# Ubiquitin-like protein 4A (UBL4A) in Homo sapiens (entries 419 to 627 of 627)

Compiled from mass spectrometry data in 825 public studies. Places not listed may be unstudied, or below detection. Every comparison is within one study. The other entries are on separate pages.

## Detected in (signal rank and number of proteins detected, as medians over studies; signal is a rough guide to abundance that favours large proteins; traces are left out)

* JeKo-1 cells — no. 3100 of 5500 (1 study)
* brain — no. 2900 of 4900 (4 studies, 1400 to 3800)
* patient-derived tumoroids — no. 3400 of 6600 (1 study)
* iPSC-derived macrophages — no. 4000 of 9100 (1 study)
* WaGa cells (Homo sapiens with Merkel cell polyomavirus) — no. 2700 of 4200 (1 study)
* HPNE cells — no. 3000 of 4900 (1 study)
* mammary xenograft tumor (Homo sapiens with Mus musculus) — no. 3800 of 8100 (1 study)
* monocyte-derived mature dendritic cells — no. 2600 of 3800 (1 study)
* osteoblasts — no. 3600 of 7100 (1 study)
* cortical organoids — no. 3000 of 4900 (3 studies, 1700 to 3400)
* iPSC-derived cardiomyocytes — no. 3400 of 6200 (5 studies, 2000 to 4500)
* stem cell-derived cerebral organoids — no. 3200 of 5600 (1 study)
* ME-1 cells — no. 3200 of 5800 (1 study)
* KMS-34 cells — no. 2900 of 4700 (1 study)
* LM2 cells — no. 3700 of 7400 (1 study)
* breast — no. 3500 of 6600 (2 studies, 3400 to 3600)
* EOL-1 cells — no. 3300 of 5900 (1 study)
* keratinocytes — no. 2800 of 4200 (4 studies, 2000 to 3400)
* 1BR3-hTERT cells — no. 3700 of 7400 (1 study)
* JHOC-5 cells — no. 3600 of 6900 (2 studies, 2600 to 4600)
* fibroblasts — no. 3600 of 6800 (3 studies, 2200 to 4000)
* HaCaT cells (Homo sapiens with Human alphaherpesvirus 1) — no. 3300 of 5800 (1 study)
* OCI-Ly1 cells — no. 3900 of 7900 (1 study)
* OV231 cells — no. 3700 of 7200 (1 study)
* urothelial cells (Homo sapiens with BK polyomavirus) — no. 3800 of 7500 (1 study)
* PNT1A cells — no. 3200 of 5300 (1 study)
* HEL92.1.7 cells — no. 3300 of 5800 (1 study)
* umbilical vein endothelial cells — no. 3400 of 5900 (3 studies, 3200 to 4300)
* HBEC3-KT cells — no. 3000 of 4600 (1 study)
* HUVEC-CS cells — no. 3400 of 5900 (1 study)
* SW1463 cells — no. 4100 of 8600 (1 study)
* valve interstitial cells — no. 3800 of 7600 (1 study)
* HFF-1 cells — no. 3800 of 7200 (2 studies, 3500 to 4000)
* THP-1 macrophages — no. 3300 of 5500 (5 studies, 1100 to 4700)
* urothelial cells — no. 3900 of 7500 (1 study)
* cultured adipocytes — no. 3400 of 6000 (1 study)
* mesangial cells — no. 3700 of 6800 (1 study)
* A549-ACE2 cells (Homo sapiens with Severe acute respiratory syndrome-related coronavirus) — no. 3400 of 5700 (1 study)
* LM3 cells — no. 3300 of 5300 (1 study)
* KURAMOCHI cells — no. 3200 of 5100 (1 study)
* bone marrow mesenchymal stromal cells — no. 3400 of 5800 (1 study)
* renal proximal tubular epithelial cells (Homo sapiens with BK polyomavirus) — no. 3900 of 7500 (1 study)
* endothelial cells — no. 3000 of 4300 (1 study)
* liver spheroids — no. 3500 of 5900 (1 study)
* tumor pericytes — no. 3400 of 5600 (1 study)
* SK-MEL-239 cells — no. 3200 of 4700 (1 study)
* MCF7 and T47D cells — no. 4000 of 7400 (1 study)
* SD-1 cells — no. 3500 of 5700 (1 study)
* TEX cells — no. 3800 of 6800 (1 study)
* renal proximal tubular epithelial cells — no. 4000 of 7500 (1 study)
* SKOV3-IP1 cells — no. 3700 of 6300 (1 study)
* high-grade glioma — no. 3200 of 4600 (1 study)
* retinal pigment epithelium — no. 4000 of 7100 (1 study)
* iPSC-derived astrocytes (Homo sapiens with JC polyomavirus) — no. 4100 of 7600 (1 study)
* NCI-H1568 cells — no. 4000 of 7200 (1 study)
* synovial membrane — no. 3900 of 7000 (1 study)
* peripheral blood leukemia cells — no. 3600 of 5600 (3 studies, 3400 to 3900)
* choroid plexus organoids — no. 3800 of 6300 (1 study)
* A549 cells (Homo sapiens with Human adenovirus C serotype 5) — no. 3600 of 5600 (1 study)
* hepatic stellate cells — no. 3800 of 6400 (1 study)
* SK-N-BE(2) cells (Homo sapiens with Human alphaherpesvirus 3) — no. 3600 of 5600 (1 study)
* RS4;11 cells — no. 3700 of 5800 (1 study)
* memory T cells — no. 3600 of 5500 (1 study)
* Flp-In T-REx 293 cells — no. 4400 of 8300 (1 study)
* liver metastasis — no. 4100 of 7000 (1 study)
* ML-2 cells — no. 3700 of 5800 (1 study)
* iPSC-derived midbrain progenitor cells — no. 4000 of 6700 (1 study)
* cancer-associated fibroblasts — no. 4000 of 6700 (2 studies, 3900 to 4200)
* RCC4 cells — no. 3900 of 6300 (1 study)
* PEO1 cells — no. 4000 of 6300 (1 study)
* ovarian clear cell carcinoma cells — no. 3900 of 6100 (1 study)
* hippocampal graft (Homo sapiens with Mus musculus) — no. 4400 of 7600 (1 study)
* enteroids — no. 4000 of 6300 (1 study)
* SEM cells — no. 4500 of 8100 (1 study)
* cardiac organoids — no. 4100 of 6600 (1 study)
* peripheral blood AML blasts — no. 3800 of 5500 (1 study)
* foreskin fibroblasts — no. 4800 of 9000 (1 study)
* fibroblasts (Homo sapiens with human cytomegalovirus) — no. 4200 of 6600 (1 study)
* tumor — no. 4100 of 6200 (1 study)
* N/TERT-1 keratinocytes — no. 4300 of 6900 (1 study)
* fibroblasts (Homo sapiens with Human betaherpesvirus 5) — no. 4300 of 6900 (1 study)
* THP-1 macrophages (Homo sapiens with Vaccinia virus) — no. 4700 of 7200 (1 study)
* Ishikawa cells — no. 4600 of 6800 (1 study)
* cultured breast cell line — no. 4600 of 6900 (1 study)
* A549-hACE2 cells — no. 4600 of 6700 (1 study)
* iPSC-derived neurons — no. 4600 of 6600 (3 studies, 2700 to 5500)
* iPSC-derived cardiac cells — no. 4700 of 6800 (1 study)
* A549-hACE2 cells (Homo sapiens with Severe acute respiratory syndrome coronavirus 2) — no. 4600 of 6700 (1 study)
* D283 Med cells — no. 5600 of 9600 (1 study)
* KBM-7 cells — no. 5000 of 7500 (1 study)

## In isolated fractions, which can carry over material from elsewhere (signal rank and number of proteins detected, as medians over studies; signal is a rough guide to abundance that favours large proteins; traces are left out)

* MCF7 cells, cytosol — no. 180 of 810 (1 study)
* IMR-90 cells, soluble fraction — no. 1000 of 7100 (1 study)
* HCT116 cells, nucleus — no. 990 of 4700 (1 study)
* neuroblastoma xenograft, plasma membrane — no. 1100 of 4500 (1 study)
* hippocampus, RIPA buffer extract — no. 1200 of 4200 (1 study)
* hippocampus, lysis buffer extract — no. 1200 of 4300 (1 study)
* MDA-MB-231 cells, cytosol — no. 1200 of 4200 (1 study)
* BLaER1 cells, chromatin — no. 1300 of 4800 (1 study)
* HEK293 cells, soluble fraction — no. 1300 of 4300 (1 study)
* K562 cells, NP-40-soluble fraction — no. 1500 of 5400 (1 study)

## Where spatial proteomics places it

* cytosol — U2OS cells, HEK293 cells, SGBS adipocytes, SGBS preadipocytes, iPSC-CMs, A549 cells
* cytosol, including cytoskeleton — HCC827 cells, U251 cells

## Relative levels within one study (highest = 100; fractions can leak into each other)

* autonomic ganglia cancer cell lines 100, haematopoietic and lymphoid cancer cell lines 92, breast cancer cell lines 76, prostate cancer cell lines 74, down to soft tissue cancer cell lines 45
* MDA-MB-468 cells 100, SUM185PE cells 88, BT-549 cells 80, HCC1937 cells 72, down to HCC2157 cells 47
* Mono-Mac-6 cells 100, OCI-AML5 cells 94, UT-7 cells 88, OCI-AML2 cells 80, down to MOLM-13 cells 36
* adipocytes 100, white adipose tissue 35, stromal vascular fraction 21
* PH5CH hepatocytes 100, SNU-387 cells 87, Hep3B cells 71, HuH-6 cells 70, down to Huh7 cells 37
* MCF7 cells 100, K562 cells 91, SK-MEL-147 cells 63, SK-MEL-2 cells 54, down to BLM cells 31
* AsPC-1 cells 100, Panc 10.05 cells 100, SW1990 cells 69, PANC-1 cells 44, down to HPAC cells 38
* PH5CH cells 100, SNU-387 cells 86, PH5CH-LTm cells 82, Hep3B cells 71, down to Huh7 cells 37
* fractions of neural stem cells: cytosol 100, whole 84, nucleus 29
* K562 cells 100, MOLM-16 cells 63, NOMO-1 cells 49
* BT-549 cells 100, MDA-MB-231 cells 69, MCF10A cells 33

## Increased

* human 22Rv1 prostate cancer cells; PeS-9 (4 µM, 48 h) vs DMSO vehicle: 2-fold (n=3)
* chromatin fraction of human BLaER1 cells; 24 h after induction vs uninduced, both DMSO vehicle: 1.8-fold (n=3)
* human BT-549 breast cancer cells vs human MCF-10A breast epithelial cells; BT-549 triple-negative breast cancer cells vs non-tumorigenic MCF-10A cells: 3.1-fold (n=9)
* human Calu-3 cells; SARS-CoV-2 infection (24 h) vs mock: 1.5-fold (n=3)
* 10-week cortical organoids differentiated from human induced pluripotent stem cells vs human induced pluripotent stem cells (UCLiOO017-A-1 line); cortical organoids (IDMA medium) vs undifferentiated iPSCs: 2.2-fold (n=3)
* cultured human cells; FBL knockdown vs scrambled control, 96 h: 1.4-fold (n=3)
* crude chromatin fraction of human HEK293 cells; heat shock vs control: 4.2-fold (n=3)
* crude chromatin fraction of human HEK293 cells; heat shock followed by recovery vs control: 2.3-fold (n=3)
* mitochondria isolated from human HEK293 cells; MG132 vs untreated, in wild type: 1.8-fold (n=3)
* secreted proteins in serum-free conditioned medium of human HS-5 bone marrow stromal cells; LYN knockout vs wild type: quantified only in LYN KO (n=3)
* human Ff-I01 iPSCs differentiated into hepatocyte-like cells in 2D culture; day 4 of differentiation vs day 0 iPSCs: 1.4-fold (n=2)
* immortalized human KM155C25 skeletal muscle satellite cells; differentiation day 4 (96 h) vs proliferating myoblasts (day -1): 1.3-fold (n=3)
* liver tissue from patients with hepatocellular carcinoma; hepatocellular carcinoma tumor vs adjacent non-tumor tissue: 1.7-fold (n=124)
* human MCF7 breast cancer cells; long-term estrogen-deprived (LTED) vs parental, both serum-starved and unstimulated: 1.8-fold (n=3)
* human MCF7 breast cancer cells; tamoxifen-resistant (TAMR) vs parental, both serum-starved and unstimulated: 1.7-fold (n=3)
* human MCF7 breast cancer cells; long-term estrogen-deprived (LTED) cells in their own estrogen-free medium vs parental cells in normal medium: 1.5-fold (n=3)
* human MCF7 breast cancer cells; tamoxifen-resistant (TAMR) cells with 4-hydroxytamoxifen vs parental cells in normal medium: 1.7-fold (n=3)
* human MDA-MB-231 breast cancer cells vs human MCF-10A breast epithelial cells; MDA-MB-231 triple-negative breast cancer cells vs non-tumorigenic MCF-10A cells: 2.2-fold (n=9)
* WHO grade I meningioma tumour tissue from patients; formalin-fixed paraffin-embedded vs fresh frozen preservation: 3.4-fold (n=8)
* in vitro differentiated human SGBS adipocytes; 10 µM TBBPS vs DMSO (8 days): 1.6-fold (n=4)
* in vitro differentiated human SGBS adipocytes; 10 µM TCBPS vs DMSO (8 days): 1.5-fold (n=4)
* tissue-engineered human veins; reconditioning with whole blood vs decellularized: 2.6-fold (n=15)
* human WERI-RB1 retinoblastoma cells; etoposide-resistant WERI-ETOR vs parental WERI-RB1: 1.6-fold (n=5)

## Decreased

* primary normal human bronchial epithelial cells (NHBE) grown in culture; SARS-CoV infection vs mock, both vehicle-treated: 1.6-fold (n=6)
* human neocortex-derived neuroepithelial stem cell cultures; 30 days of differentiation vs undifferentiated stem cells: 1.7-fold (n=3)
* human neocortex-derived neuroepithelial stem cell cultures; 60 days of differentiation vs undifferentiated stem cells: 2.4-fold (n=3)
* cytosolic fraction of human HEK293 cells; MG132 vs untreated, in wild type: 1.6-fold (n=3)
* cytosolic fraction of human HEK293 cells; MG132 vs untreated, in Tim8b knockout: 1.5-fold (n=3)
* human HEK293T cells; NDUFS2 knockout vs wild type: 1.6-fold (n=3)
* human HMC3 microglial cells; narciclasine (24 h) vs DMSO: 1.8-fold (n=3)
* human HT-1080 fibrosarcoma cells; miR-940 overexpression vs control pre-miR transfection: 6.5-fold (n=4)
* H9 human embryonic stem cells differentiating into induced neurons by NGN2 induction; day 1 vs day 0 of neuronal differentiation: 1.4-fold (n=2)
* H9 human embryonic stem cells differentiating into induced neurons by NGN2 induction; day 2 vs day 0 of neuronal differentiation: 1.3-fold (n=2)
* H9 human embryonic stem cells differentiating into induced neurons by NGN2 induction; day 4 vs day 0 of neuronal differentiation: 1.5-fold (n=2)
* H9 human embryonic stem cells differentiating into induced neurons by NGN2 induction; day 6 vs day 0 of neuronal differentiation: 1.6-fold (n=2); this study has 3 more such comparisons
* human iPSC-derived cardiomyocytes; day 60 vs day 5 of maturation, cTnC D65A mutant: 7.9-fold (n=3)
* human Ff-I01 iPSCs differentiated into hepatocyte-like cells in 2D culture; day 17 of differentiation vs day 0 iPSCs: 1.7-fold (n=2)
* human Jurkat T cells; activation for 18 h vs unstimulated: 1.6-fold (n=3)
* human K562 cells with SNORD91A gene inactivated; PMA vs untreated, in SNORD91A-inactivated cells: 1.5-fold (n=4)
* human LM3 hepatocellular carcinoma cells; MALAT1 knockdown vs negative control: 1.8-fold (n=3)
* human MCF-7 breast cancer cells FACS-sorted from 3D spheroids; co-culture with neural progenitor cells vs spheroids alone: 2.5-fold (n=4)
* human RC-K8 lymphoma cell clones; ZNF217 knockout vs wild type: 1.3-fold (n=4)
* human ReNcell neural stem cells differentiated into neurons; day 8 vs day 0 of neuronal induction, 3D culture: 1.9-fold (n=2)
* human ReNcell neural stem cells differentiated into neurons; day 18 vs day 0 of neuronal induction, 3D culture: 2.2-fold (n=2)
* laser-microdissected grey matter of temporal cortex from human post-mortem brain; semantic dementia vs non-demented controls: 1.6-fold (n=22)
* undifferentiated human THP-1 monocytic cells; 20 nm ammonium gold nanoparticles (15 µg/mL, 24 h) vs untreated: 1.7-fold (n=3)

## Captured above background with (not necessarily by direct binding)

* streptavidin pull-downs of biotinylated proteins from human cells expressing TurboID constructs; TurboID-KCNK3 pull-down vs YFP or empty-vector control: quantified only in TurboID-KCNK3 (n=4)
* streptavidin pull-downs from human HCT116 cells; RPN11-tag pull-down vs untagged wild-type control, both crosslinked: 2.5-fold (n=2)
* streptavidin pull-downs from human HCT116 cells; RPN11-biotin pull-down vs untagged wild-type control, not crosslinked: quantified only in RPN11 bait (n=2)
* affinity enrichments from human HEK293 cell extracts; ubiquitin bait vs empty beads: 110-fold (n=3)
* affinity enrichments from human HEK293 cell extracts; pS65-ubiquitin bait vs empty beads: 68-fold (n=3)
* affinity enrichments from human HEK293 cell extracts; non-hydrolyzable pS65-ubiquitin bait vs empty beads: 89-fold (n=3)
* streptavidin pull-downs of biotinylated proteins from human HEK293 cells; TurboID-CFTR WT pull-down vs non-transfected cells: quantified only in TurboID-CFTR WT (n=4)
* anti-GFP pull-downs from human HEK293 cells; GFP-NRBP1 pull-down vs wild-type cells (no GFP), both treated with 0.5 M sorbitol for 30 min: 3.2-fold (n=5, technical repeats)
* Strep-Tactin pull-downs from human HEK293T cell lysate; ubiquitin pull-down vs empty beads: 2000-fold (n=3)
* Strep-Tactin pull-downs from human HEK293T whole cell extract; Strep-tagged ubiquitin pull-down vs empty beads: 54-fold (n=3)
* anti-GFP pull-downs from human HEK293T cells transiently expressing GFP-fusion proteins; GFP-TRIB3 pull-down vs GFP alone: quantified only in TRIB3 WT (n=3)
* anti-GFP pull-downs from human HEK293T cells transiently expressing GFP-fusion proteins; GFP-TRIB3 N-terminal deletion pull-down vs GFP alone: quantified only in TRIB3 dN (n=3)
* anti-GFP pull-downs from human HEK293T cells transiently expressing GFP-fusion proteins; GFP-TRIB3 C-terminal deletion pull-down vs GFP alone: quantified only in TRIB3 dC (n=3)
* anti-FLAG pull-downs from human HEK293T cells co-expressing Tri1 residues 1-128-Strep; FLAG-TRAF7 WD40 pull-down vs empty FLAG vector, with Tri1 1-128-Strep co-expressed: quantified only in WD40 bait, Tri1 1-128 (n=3)
* anti-FLAG pull-downs from human HEK293T cells co-expressing PLD3 and FICD; PLD3-FLAG pull-down vs untagged PLD3 control: 49-fold (n=3)
* anti-myc pull-downs from human HEK293T cells; EMC1-myc (Bpa variants) pull-down vs empty vector control: 4.9-fold (n=4)
* anti-GFP pull-downs from human HEK293T cells transfected with GFP constructs; BBS4-GFP pull-down vs GFP alone: quantified only in BBS4 bait (n=4)
* streptavidin pull-downs of biotinylated proteins from SGTA-knockout human HepG2 cells expressing BioID2 fusions; wild-type SGTA-BioID2 vs Myc-BioID2: quantified only in SGTA wild-type (n=3)
* anti-HA pull-downs from human HepG2-NTCP cells transfected with empty vector or HA-tagged hepatitis B virus core protein; HBc-HA pull-down vs empty vector control pull-down: quantified only in HBc-HA (n=3)
* RIME pull-downs from human MCF-7 cells; ERα pull-down vs IgG, both DMSO-treated: quantified only in ER DMSO (n=4)
* RIME pull-downs from human MCF-7 cells; ERα pull-down vs IgG, both dTRIM24-treated: quantified only in ER dTRIM24 (n=4)
* RIME pull-downs from human MCF7 cells; anti-ER pull-down vs rabbit IgG, both DMSO-treated: 130-fold (n=4)
* RIME pull-downs from human MCF7 cells; anti-ER pull-down vs rabbit IgG, both Nutlin-treated: 130-fold (n=4)
* streptavidin pull-downs from human RCC4 clear cell renal carcinoma cells expressing TurboID fusions; HILPDA-TurboID pull-down vs NES-TurboID pull-down: quantified only in HILPDA bait (n=2)
* anti-GFP pull-downs from human hTERT-RPE1 WDR34-knockout cells stably expressing GFP-tagged proteins; GFP-WDR34 full-length pull-down vs GFP alone: 4.5-fold (n=2)
* GFP-trap pull-downs from human RPE1 WDR34-knockout cells stably expressing GFP-tagged proteins, after DSP cross-linking; GFP-WDR34 wild type pull-down vs GFP alone: 4.1-fold (n=3)
* GFP-Trap pull-downs from human RPE1 WDR34 knockout cells stably expressing GFP-tagged proteins; GFP-WDR34 wild type pull-down vs GFP alone: 6.1-fold (n=2)
* BioID proximity-labelled proteins from human T-REx HEK293 cells; NS2A BioID vs negative control: 7.2-fold (n=3)
* BioID proximity-labelled proteins from human T-REx HEK293 cells; NS2B BioID vs negative control: 6.1-fold (n=4)
* BioID proximity-labelled proteins from human T-REx HEK293 cells; NS4A BioID vs negative control: 15-fold (n=4)
* BioID proximity-labelled proteins from human T-REx HEK293 cells; PreM/M BioID vs negative control: 11-fold (n=3)

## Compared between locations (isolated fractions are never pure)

* Homo sapiens; primary adipocytes vs stromal vascular fraction: 4.1-fold higher (n=7)
* Homo sapiens CD4+ T cells; nucleus vs cytosol, resting cells: 4.8-fold lower (n=3)
* Homo sapiens CD4+ T cells; membrane/organelle fraction vs cytosol, resting cells: 2-fold lower (n=3)
* Homo sapiens; HepG2 cells vs PH5CH hepatocytes: 2.5-fold lower (n=3)
* Homo sapiens; HLE cells vs PH5CH hepatocytes: 2-fold lower (n=3)
* Homo sapiens; HT-29 cells vs iPSCs: 1.4-fold higher (n=3)
* Homo sapiens; hiPS cells vs HEK293 cells, both carrying inducible KRAB-dCas9: 2.6-fold lower (n=3)
* Homo sapiens; KURAMOCHI vs OVSAHO cells: 1.5-fold lower (n=6)
* Homo sapiens; KURAMOCHI vs CAOV3 cells: 1.7-fold lower (n=6)
* human neural stem cells; nucleus vs whole cell input: 2.7-fold lower (n=4)
* human neural stem cells; nucleus vs cytosol: 3.3-fold lower (n=4)
* Homo sapiens; hSYN1::dTomato+ neurons vs SOX2::EGFP+ progenitors at day 40: 1.5-fold higher (n=3)
* Homo sapiens; whole adipose tissue vs stromal vascular fraction: 1.7-fold higher (n=7)

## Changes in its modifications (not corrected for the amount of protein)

* K48 ubiquitination (GlyGly-Lys) (P11441): human A549-ACE2 cells; SARS-CoV-2 infection (24 h) vs mock: 21-fold higher (n=4)
* S90 phosphorylation (P11441): human BL-2 Burkitt lymphoma cells; 30 min anti-IgM stimulation vs unstimulated, both with DMSO solvent: 1.7-fold lower (n=2)
* S90 phosphorylation (P11441): human cardiac myocytes (HCM) in culture; 10% serum (10 min) vs untreated: 1.5-fold lower (n=4)
* S90 phosphorylation (P11441): human NCI-H358 lung cancer cells; MRTX1257 (24 h) vs DMSO: 1.6-fold higher (n=4)
* S90 phosphorylation (P11441): human NCI-H358 lung cancer cells; MRTX1257 (72 h) vs DMSO: 1.4-fold higher (n=4)
* S90 phosphorylation (P11441): human HaCaT cells; 10% serum (10 min) vs untreated: 1.7-fold lower (n=4)